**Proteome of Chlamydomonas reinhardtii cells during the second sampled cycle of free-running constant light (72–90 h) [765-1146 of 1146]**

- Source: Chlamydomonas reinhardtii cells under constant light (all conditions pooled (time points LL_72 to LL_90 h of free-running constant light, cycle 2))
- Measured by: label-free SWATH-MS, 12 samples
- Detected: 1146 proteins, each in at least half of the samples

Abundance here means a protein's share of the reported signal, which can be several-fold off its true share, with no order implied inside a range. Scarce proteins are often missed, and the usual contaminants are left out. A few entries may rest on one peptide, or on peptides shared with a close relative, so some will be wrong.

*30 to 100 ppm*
- DJ-1_PfpI domain-containing protein (CHLRE_01g004900v5)
- Pherophorin domain-containing protein (CHLRE_02g077550v5)
- Ketoreductase domain-containing protein (CHLRE_02g103100v5)
- Metal-dependent protein hydrolase (CHLRE_02g118900v5)
- Low molecular mass early light-induced protein (CHLRE_03g199535v5)
- Uncharacterized protein (CHLRE_05g230850v5)
- Methyltranfer_dom domain-containing protein (CHLRE_09g386743v5)
- CBM20 domain-containing protein (CHLRE_09g394547v5)
- CP-type G domain-containing protein (CHLRE_12g533050v5)
- Uncharacterized protein (CHLRE_12g540450v5)
- Uncharacterized protein (CHLRE_13g603850v5)
- Glutathione S-transferase (CHLRE_15g636750v5)
- DUF2237 domain-containing protein (CHLRE_15g641600v5)
- CREG-like beta-barrel domain-containing protein (CPL8)
- Flagellar associated protein, transcriptional coactivator-like protein (FAP280)
- Hybrid-cluster protein (HCP2)
- Pyrroline-5-carboxylate reductase (PCR1)
- PsaB RNA binding protein (tab2)
- Bi-ubiquitin (UBQ2)

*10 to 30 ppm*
- Leucine zipper transcription factor-like protein 1 (182390p)
- 522875p (522875p)
- Amino acid permease (AOT3)
- Predicted protein (APE1)
- F1F0 ATP synthase epsilon subunit (ATP15)
- V-type proton ATPase subunit C (ATPvC)
- Uncharacterized protein (CGL27)
- Histone H1 (ch1)
- Mg-protoporphyrin IX chelatase (CHLD)
- Mg-protoporphyrin IX chelatase (CHLI2)
- Acid phosphatase (CHLRE_01g002050v5)
- t-SNARE coiled-coil homology domain-containing protein (CHLRE_01g010700v5)
- Peptidylprolyl isomerase (CHLRE_01g012150v5)
- Protein kinase domain-containing protein (CHLRE_01g017750v5)
- M16C_associated domain-containing protein (CHLRE_01g020918v5)
- Ribosome biogenesis regulatory protein (CHLRE_01g020950v5)
- OTU domain-containing protein (CHLRE_01g028550v5)
- UBX domain-containing protein (CHLRE_01g034451v5)
- Uncharacterized protein (CHLRE_01g044400v5)
- SMP-LTD domain-containing protein (CHLRE_01g044600v5)
- Allene oxide cyclase barrel-like domain-containing protein (CHLRE_01g045200v5)
- tRNA-binding domain-containing protein (CHLRE_01g046652v5)
- PROP1-like PPR domain-containing protein (CHLRE_01g048750v5)
- SKIP_SNW domain-containing protein (CHLRE_01g051100v5)
- Uncharacterized protein (CHLRE_02g074100v5)
- ACB domain-containing protein (CHLRE_02g074650v5)
- Elongation factor G, chloroplastic (CHLRE_02g076250v5)
- Uncharacterized protein (CHLRE_02g078507v5)
- TatD related DNase (CHLRE_02g085650v5)
- Uncharacterized protein (CHLRE_02g087150v5)
- Peptidylprolyl isomerase (CHLRE_02g092250v5)
- S4 domain-containing protein (CHLRE_02g095121v5)
- Thioredoxin domain-containing protein (CHLRE_02g104350v5)
- 4-hydroxy-tetrahydrodipicolinate synthase (CHLRE_02g107300v5)
- Mitochondrial pyruvate carrier (CHLRE_02g113100v5)
- Glutamate-5-semialdehyde dehydrogenase (CHLRE_03g146527v5)
- Uncharacterized protein (CHLRE_03g164700v5)
- CR019 protein (CHLRE_03g170450v5)
- Methyltransferase domain-containing protein (CHLRE_03g172550v5)
- Uncharacterized protein (CHLRE_03g179901v5)
- STI1 domain-containing protein (CHLRE_03g189950v5)
- Fcf2 pre-rRNA processing C-terminal domain-containing protein (CHLRE_03g194150v5)
- Aha1_N domain-containing protein (CHLRE_03g199300v5)
- DOMON domain-containing protein (CHLRE_03g201300v5)
- Aamy domain-containing protein (CHLRE_03g207713v5)
- SBP-type domain-containing protein (CHLRE_04g212700v5)
- AAA domain-containing protein (CHLRE_04g216600v5)
- Protein-serine/threonine phosphatase (CHLRE_04g218150v5)
- ShKT domain-containing protein (CHLRE_04g218500v5)
- RRM domain-containing protein (CHLRE_04g219950v5)
- CAAD domain-containing protein (CHLRE_05g233950v5)
- T-complex protein 1 subunit delta (CHLRE_05g234639v5)
- Intraflagellar transport protein 46 homolog (CHLRE_05g241637v5)
- Translocation and assembly module TamB C-terminal domain-containing protein (CHLRE_05g243150v5)
- Translocon-associated protein beta (CHLRE_05g244950v5)
- Small EDRK-rich factor-like N-terminal domain-containing protein (CHLRE_06g278238v5)
- NusG-like N-terminal domain-containing protein (CHLRE_06g284550v5)
- Splicing factor 3a, subunit 3 (CHLRE_06g297750v5)
- Uncharacterized protein (CHLRE_06g302700v5)
- Arf-GAP domain-containing protein (CHLRE_06g302900v5)
- Nucleosome assembly protein (CHLRE_06g307600v5)
- Uncharacterized protein (CHLRE_07g313450v5)
- PPDK_N domain-containing protein (CHLRE_07g319300v5)
- Thiamine pyrimidine synthase (CHLRE_07g332450v5)
- Prefoldin subunit 2 (CHLRE_07g342250v5)
- Uncharacterized protein (CHLRE_07g344900v5)
- Ribosome biogenesis protein NOP53 (CHLRE_07g348250v5)
- Uncharacterized protein (CHLRE_08g358548v5)
- Uncharacterized protein (CHLRE_08g361500v5)
- Ubiquitin receptor RAD23 (CHLRE_08g366400v5)
- Small ribosomal subunit protein bS18c (CHLRE_09g388282v5)
- Serine/threonine-protein phosphatase (CHLRE_09g391023v5)
- C2 NT-type domain-containing protein (CHLRE_09g392655v5)
- Sas10 domain-containing protein (CHLRE_09g394399v5)
- RanBD1 domain-containing protein (CHLRE_09g394450v5)
- CBM20 domain-containing protein (CHLRE_09g394621v5)
- glutathione-disulfide reductase (CHLRE_09g396252v5)
- Coenzyme Q-binding protein COQ10 START domain-containing protein (CHLRE_09g400627v5)
- Armadillo-like repeats domain-containing protein (CHLRE_09g402950v5)
- Mitochondrial import inner membrane translocase subunit Tim21 (CHLRE_09g405550v5)
- Methyltransf_11 domain-containing protein (CHLRE_10g422700v5)
- Uncharacterized protein (CHLRE_10g428050v5)
- Flagellar associated protein (CHLRE_10g432850v5)
- Glycine--tRNA ligase (CHLRE_10g433000v5)
- Uncharacterized protein (CHLRE_10g446900v5)
- Uncharacterized protein (CHLRE_10g450450v5)
- Uncharacterized protein (CHLRE_10g452450v5)
- Ring3 protein (CHLRE_10g455500v5)
- RRM domain-containing protein (CHLRE_10g462250v5)
- Flagellar associated protein (CHLRE_11g467531v5)
- CBM20 domain-containing protein (CHLRE_11g467712v5)
- 3-oxoacyl-[acyl-carrier-protein] synthase (CHLRE_11g467723v5)
- Phosphatase PP2A regulatory subunit A/Splicing factor 3B subunit 1-like HEAT repeat domain-containing protein (CHLRE_11g477300v5)
- Uncharacterized protein (CHLRE_12g489950v5)
- S1 motif domain-containing protein (CHLRE_12g490000v5)
- RRM domain-containing protein (CHLRE_12g494550v5)
- Uncharacterized protein (CHLRE_12g495250v5)
- RRM domain-containing protein (CHLRE_12g499750v5)
- Golgi apparatus protein 1 (CHLRE_12g503500v5)
- Nfu_N domain-containing protein (CHLRE_12g504150v5)
- Uncharacterized protein (CHLRE_12g507150v5)
- Peptidase M20 dimerisation domain-containing protein (CHLRE_12g508500v5)
- Non-specific serine/threonine protein kinase (CHLRE_12g511850v5)
- Plastid lipid-associated protein/fibrillin conserved domain-containing protein (CHLRE_12g534250v5)
- UspA domain-containing protein (CHLRE_12g542350v5)
- Nup54 domain-containing protein (CHLRE_12g542950v5)
- Cytochrome b561 domain-containing protein (CHLRE_12g546500v5)
- Uncharacterized protein (CHLRE_12g554350v5)
- Histone H2A (CHLRE_13g567700v5)
- AAA domain-containing protein (CHLRE_13g568400v5)
- Epimerase domain-containing protein (CHLRE_13g569350v5)
- Uncharacterized protein (CHLRE_13g607900v5)
- Chlorophyll b reductase (CHLRE_14g608800v5)
- Peptidyl-prolyl cis-trans isomerase (CHLRE_14g619300v5)
- Phosphomannomutase (CHLRE_14g626900v5)
- 4-hydroxy-tetrahydrodipicolinate reductase (CHLRE_14g627850v5)
- EndoU domain-containing protein (CHLRE_14g631900v5)
- Kazal-like domain-containing protein (CHLRE_14g632450v5)
- UspA domain-containing protein (CHLRE_15g638400v5)
- SufBD_N domain-containing protein (CHLRE_15g643600v5)
- High mobility group protein (CHLRE_16g672300v5)
- Uncharacterized protein (CHLRE_16g676550v5)
- Methylenetetrahydrofolate reductase (NAD(P)H) (CHLRE_16g676600v5)
- A2M domain-containing protein (CHLRE_16g677765v5)
- Uncharacterized protein (CHLRE_16g679300v5)
- Ferredoxin thioredoxin reductase, variable chain (CHLRE_16g687294v5)
- Uncharacterized protein (CHLRE_16g688650v5)
- Hydroxyproline O-arabinosyltransferase-like domain-containing protein (CHLRE_16g690000v5)
- NifU domain-containing protein (CHLRE_17g710800v5)
- Arf-GAP domain-containing protein (CHLRE_17g715350v5)
- Alpha-type protein kinase domain-containing protein (CHLRE_17g721850v5)
- 26S proteasome non-ATPase regulatory subunit 1 homolog (CHLRE_17g727950v5)
- AIG1-type G domain-containing protein (CHLRE_17g734300v5)
- Rab-GAP TBC domain-containing protein (CHLRE_17g737050v5)
- Uncharacterized protein (CHLRE_24g755497v5)
- ClpB chaperone, Hsp100 family (CLPB1)
- ATP-dependent Clp protease proteolytic subunit (clpP)
- Coatomer subunit beta' (COPB2)
- Thylakoid lumenal protein (CPLD44)
- Chaperonin 10 (CPN10)
- Mitochondrial chaperonin 60 (cpn60C)
- CTR type copper ion transporter (CTR1)
- Dynein regulatory complex protein 10 (DRC10)
- Eukaryotic initiation factor (EIF1A)
- Eukaryotic translation initiation factor 6 (EIF6A)
- Plastid acyl-ACP desaturase (FAB2)
- Flagellar associated protein (FAP106)
- Flagellar associated protein (FAP265)
- Ferritin (Fer1)
- Peptidylprolyl isomerase (FKB15-1)
- Peptidylprolyl isomerase (FKB15-4)
- Glutathione-S-transferase (GSTS1)
- Histone H2B (HTB30)
- Histone H2B (HTB38)
- 4-hydroxy-3-methylbut-2-enyl diphosphate reductase (IDS1)
- Iron-sulfur cluster assembly protein (ISU1)
- Low-CO2-inducible protein (LCI23)
- Low-CO2-inducible membrane protein (LCI24)
- 3-isopropylmalate dehydratase (LEU1L)
- Aquaporin, glycerol transport activity (MIP1)
- Ribonucloprotein (NHP2)
- NADH dehydrogenase [ubiquinone] 1 alpha subcomplex subunit 12 (NUO13)
- NADH:ubiquinone oxidoreductase 24 kD subunit (NUO5)
- NADH:ubiquinone oxidoreductase 11 kDa subunit (NUOB8)
- Flagellar outer dynein arm heavy chain beta (ODA4)
- Proteasome endopeptidase complex (PBA2)
- Pre-mRNA-processing factor 19 (PRP19)
- Plastid ribosomal protein L11 (PRPL11)
- Plastid ribosomal protein L21 (PRPL21)
- Cytochrome b559 subunit alpha (psbE)
- 15-cis-phytoene synthase (PSY)
- Small rab-related GTPase (RAB23)
- Arsenate reductase (RDP3)
- Radial spoke protein 16 (RSP16)
- 3-phosphoshikimate 1-carboxyvinyltransferase (SHKG1)
- Pre-mRNA-splicing factor (SPL5)
- Transaldolase (TAL2)
- Uncharacterized protein (TEF29)
- Subunit of retromer complex (VPS5A)
- Photosystem I assembly protein Ycf3 (ycf3)

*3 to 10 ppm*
- F-ATPase protein 6 (ATP6)
- Cystathionine gamma-synthase (CGS1)
- Corrinoid adenosyltransferase (CHLRE_01g005850v5)
- Uncharacterized protein (CHLRE_01g009900v5)
- 26S proteasome regulatory subunit RPN11 (CHLRE_01g011500v5)
- C3H1-type domain-containing protein (CHLRE_01g014050v5)
- Probable bifunctional methylthioribulose-1-phosphate dehydratase/enolase-phosphatase E1 (CHLRE_01g016528v5)
- Serine aminopeptidase S33 domain-containing protein (CHLRE_01g028250v5)
- Vacuolar protein sorting-associated protein 35 (CHLRE_01g029650v5)
- RanBP2-type domain-containing protein (CHLRE_01g034380v5)
- Proline dehydrogenase (CHLRE_01g036850v5)
- Uridine 5'-monophosphate synthase (CHLRE_01g048950v5)
- 6,7-dimethyl-8-ribityllumazine synthase (CHLRE_02g088850v5)
- TPH domain-containing protein (CHLRE_02g092700v5)
- DUF1716 domain-containing protein (CHLRE_02g093300v5)
- NAD(P)-bd_dom domain-containing protein (CHLRE_02g095133v5)
- Uncharacterized protein (CHLRE_02g099300v5)
- Uncharacterized protein (CHLRE_02g144850v5)
- AAA domain-containing protein (CHLRE_03g144967v5)
- Uncharacterized protein (CHLRE_03g145647v5)
- tRNA-binding domain-containing protein (CHLRE_03g145967v5)
- FHA domain-containing protein (CHLRE_03g152450v5)
- Ysc84 domain-containing protein (CHLRE_03g156250v5)
- procollagen-proline 4-dioxygenase (CHLRE_03g160200v5)
- ATP-dependent RNA helicase (CHLRE_03g166650v5)
- Plastid lipid-associated protein/fibrillin conserved domain-containing protein (CHLRE_03g176350v5)
- Plastid lipid-associated protein/fibrillin conserved domain-containing protein (CHLRE_03g188650v5)
- Kelch repeat protein (CHLRE_03g192350v5)
- Patatin (CHLRE_03g195500v5)
- Uncharacterized protein (CHLRE_04g227900v5)
- Intraflagellar transport protein 43 (CHLRE_06g251200v5)
- Coiled-coil domain 6-like protein (CHLRE_06g282900v5)
- PLAT domain-containing protein (CHLRE_06g294700v5)
- Lysine--tRNA ligase (CHLRE_06g296250v5)
- Omp85 domain-containing protein (CHLRE_06g308900v5)
- Fes1 domain-containing protein (CHLRE_07g323500v5)
- Nucleoside diphosphate kinase (CHLRE_07g325734v5)
- Protein-serine/threonine phosphatase (CHLRE_07g326800v5)
- Uncharacterized protein (CHLRE_07g336750v5)
- Pyruvate dehydrogenase E1 component subunit alpha (CHLRE_07g337650v5)
- SUI1 domain-containing protein (CHLRE_07g353550v5)
- Hypoxanthine phosphoribosyltransferase (CHLRE_08g358900v5)
- Uncharacterized protein (CHLRE_08g365450v5)
- Cytochrome P450 (CHLRE_08g373100v5)
- Uncharacterized protein (CHLRE_08g377200v5)
- ARF-GAP protein (CHLRE_09g386550v5)
- Acetolactate synthase (CHLRE_09g386758v5)
- Dolichyl-diphosphooligosaccharide--protein glycotransferase (CHLRE_09g387245v5)
- Lipase_3 domain-containing protein (CHLRE_09g390615v5)
- AA_TRNA_LIGASE_II domain-containing protein (CHLRE_09g390986v5)
- Uncharacterized protein (CHLRE_09g400050v5)
- TLC domain-containing protein (CHLRE_09g401100v5)
- AAA domain-containing protein (CHLRE_09g402450v5)
- Prolyl-tRNA synthetase (CHLRE_09g406200v5)
- Uncharacterized protein (CHLRE_09g408300v5)
- Uncharacterized protein (CHLRE_09g409850v5)
- Hexosyltransferase (CHLRE_10g422450v5)
- tRNA_edit domain-containing protein (CHLRE_10g425950v5)
- Uncharacterized protein (CHLRE_10g428350v5)
- Uncharacterized protein (CHLRE_10g434200v5)
- CDP-diacylglycerol synthase (CHLRE_10g436900v5)
- TUG-UBL1 domain-containing protein (CHLRE_10g443650v5)
- RING-type E3 ubiquitin transferase (CHLRE_10g457000v5)
- uracil phosphoribosyltransferase (CHLRE_11g467778v5)
- TRAM domain-containing protein (CHLRE_12g501100v5)
- KRR-R motif-containing protein 1 (CHLRE_12g508200v5)
- EF-hand domain-containing protein (CHLRE_12g509350v5)
- RNA helicase (CHLRE_12g513701v5)
- PSP domain-containing protein (CHLRE_12g514450v5)
- Uncharacterized protein (CHLRE_12g521300v5)
- Uncharacterized protein (CHLRE_12g522800v5)
- CRAL-TRIO domain-containing protein (CHLRE_12g527050v5)
- Putative rRNA methyltransferase (CHLRE_12g529500v5)
- Uncharacterized protein (CHLRE_12g533351v5)
- Uncharacterized protein (CHLRE_12g537450v5)
- MGS-like domain-containing protein (CHLRE_12g537581v5)
- Transmembrane protein 186 (CHLRE_12g540051v5)
- Peroxisomal biogenesis factor 11 (CHLRE_12g540500v5)
- Methyl-accepting transducer domain-containing protein (CHLRE_12g560450v5)
- ARMET_C domain-containing protein (CHLRE_13g570400v5)
- Glycine-rich protein (CHLRE_13g577900v5)
- Uncharacterized protein (CHLRE_14g614950v5)
- Protein kinase domain-containing protein (CHLRE_14g619166v5)
- N-acetyltransferase domain-containing protein (CHLRE_14g623800v5)
- EamA domain-containing protein (CHLRE_14g627433v5)
- Isoleucyl-tRNA synthetase (CHLRE_16g651750v5)
- SREBP regulating gene protein (CHLRE_16g673841v5)
- Methylmalonate-semialdehyde dehydrogenase (CoA acylating) (CHLRE_16g675650v5)
- Methionine synthase reductase (CHLRE_16g683550v5)
- THO complex subunit 5 (CHLRE_17g705550v5)
- Uncharacterized protein (CHLRE_17g721250v5)
- TROVE domain-containing protein (CHLRE_17g725750v5)
- Ubiquitin carboxyl-terminal hydrolase (CHLRE_17g726050v5)
- VASt domain-containing protein (CHLRE_17g730650v5)
- Uncharacterized protein (CHLRE_19g750147v5)
- Uncharacterized protein (CHLRE_24g755747v5)
- ATP-dependent Clp protease proteolytic subunit (CLPR2)
- CTP:phosphoethanolamine cytidylyltransferase (ECT)
- Flagellar associated protein (FAP140)
- Flagellar associated protein (FAP35)
- Fumarate hydratase (FUM1)
- Histone H2B (HTB23)
- Histone H2B (HTB5)
- Peptide-methionine (S)-S-oxide reductase (MSRA5)
- Protein disulfide isomerase (PDI3)
- Protofilament ribbon protein of flagellar microtubules (RIB72)
- Radial spoke protein 3 (RSP3)
- Qb-SNARE protein, VTI1-family (VTI1)

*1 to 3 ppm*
- Atg6 BARA domain-containing protein (CHLRE_01g020264v5)
- Uncharacterized protein (CHLRE_01g043450v5)
- Uncharacterized protein (CHLRE_02g077401v5)
- Ribosomal RNA-processing protein 14/surfeit locus protein 6 C-terminal domain-containing protein (CHLRE_02g082300v5)
- Uncharacterized protein (CHLRE_02g086850v5)
- Sec20 C-terminal domain-containing protein (CHLRE_02g090650v5)
- Uncharacterized protein (CHLRE_02g111800v5)
- Ribulose-phosphate 3-epimerase (CHLRE_02g116450v5)
- Uncharacterized protein (CHLRE_03g157850v5)
- RRM domain-containing protein (CHLRE_03g169150v5)
- RRM domain-containing protein (CHLRE_03g177200v5)
- Uncharacterized protein (CHLRE_03g182350v5)
- DUF7148 domain-containing protein (CHLRE_03g189350v5)
- Uncharacterized protein (CHLRE_03g205800v5)
- Nascent polypeptide-associated complex subunit beta (CHLRE_03g213537v5)
- EF-hand domain-containing protein (CHLRE_04g217949v5)
- J domain-containing protein (CHLRE_06g260350v5)
- Ubiquitin thioesterase OTU1 (CHLRE_06g274700v5)
- Protein kinase domain-containing protein (CHLRE_06g278254v5)
- Uncharacterized protein (CHLRE_06g289500v5)
- VHS domain-containing protein (CHLRE_06g292000v5)
- Uncharacterized protein (CHLRE_07g320100v5)
- BZIP domain-containing protein (CHLRE_07g321550v5)
- Fe2OG dioxygenase domain-containing protein (CHLRE_07g323950v5)
- PX domain-containing protein (CHLRE_07g326450v5)
- Endonuclease V (CHLRE_07g346100v5)
- Mitochondrial carrier protein (CHLRE_08g358570v5)
- YchJ-like middle NTF2-like domain-containing protein (CHLRE_09g389393v5)
- DNA-(apurinic or apyrimidinic site) lyase (CHLRE_10g428433v5)
- S1 motif domain-containing protein (CHLRE_10g428750v5)
- Uncharacterized protein (CHLRE_10g452350v5)
- DAAF9 N-terminal domain-containing protein (CHLRE_11g467556v5)
- Uncharacterized protein (CHLRE_11g467773v5)
- SRP54 domain-containing protein (CHLRE_11g479750v5)
- Uncharacterized protein (CHLRE_12g500400v5)
- Uncharacterized protein (CHLRE_12g502300v5)
- USP domain-containing protein (CHLRE_12g508250v5)
- Glutaredoxin domain-containing protein (CHLRE_12g513750v5)
- Glutamine amidotransferase type-2 domain-containing protein (CHLRE_12g514050v5)
- ABM domain-containing protein (CHLRE_12g519050v5)
- Cilia- and flagella-associated protein 126 (CHLRE_12g536100v5)
- Utp12 domain-containing protein (CHLRE_12g538500v5)
- Protein kinase domain-containing protein (CHLRE_12g544400v5)
- Uncharacterized protein (CHLRE_12g551100v5)
- ZNF380 coiled-coil domain-containing protein (CHLRE_12g552500v5)
- Translation initiation factor eIF2B subunit delta (CHLRE_12g558650v5)
- Uncharacterized protein (CHLRE_13g575600v5)
- Uncharacterized protein (CHLRE_13g576350v5)
- Uncharacterized protein (CHLRE_13g604300v5)
- Crooked neck protein (CHLRE_14g621000v5)
- THUMP domain-containing protein (CHLRE_14g629550v5)
- Uncharacterized protein (CHLRE_16g654250v5)
- Nucleotid_trans domain-containing protein (CHLRE_16g667700v5)
- RRM domain-containing protein (CHLRE_16g685200v5)
- Hypoxanthine phosphoribosyltransferase (CHLRE_17g708100v5)
- RNA helicase (CHLRE_17g727700v5)
- Uncharacterized protein (CHLRE_17g740850v5)
- Regulator of chromosome condensation (CHLRE_17g742200v5)
- Uncharacterized protein (CHLRE_17g743597v5)
- PHB domain-containing protein (CHLRE_19g750847v5)
- Uncharacterized protein (CHLRE_21g752647v5)
- Flagellar associated protein (FAP111)
- Heat shock protein 22E (HSP22E)
- SURF1-like protein (SHY1)
- Thioredoxin o (TRXo)

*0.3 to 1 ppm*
- Nucleotide-diphospho-sugar transferase domain-containing protein (CGLD19)
- Uncharacterized protein (CHLRE_07g349200v5)
- AP2/ERF domain-containing protein (CHLRE_08g364400v5)
- Uncharacterized protein (CHLRE_08g384150v5)
- TMF_TATA_bd domain-containing protein (CHLRE_09g400812v5)
- Dynein light chain 9 (CHLRE_10g428850v5)
- Mitochondrial inner membrane protease ATP23 (CHLRE_17g697934v5)
- zf-C2H2_2 domain-containing protein (CHLRE_17g716400v5)
- Sterol desaturase (ERG25)
- CR042 protein (SSA13)